Rhodotorula toruloides RHTO_03712, DUF89 domain protein

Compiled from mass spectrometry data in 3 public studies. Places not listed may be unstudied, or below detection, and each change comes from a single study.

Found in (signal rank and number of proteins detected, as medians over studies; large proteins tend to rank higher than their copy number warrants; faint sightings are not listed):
cultured cells  #790 of 2800 (3 studies, 670 to 1300)

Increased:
120 h stationary phase vs 48 h exponential phase, in Rhodotorula toruloides cells grown on xylose in batch bioreactors: 2.5x (n=3)
168 h late stationary phase vs 48 h exponential phase, in Rhodotorula toruloides cells grown on xylose in batch bioreactors: 2.9x (n=3)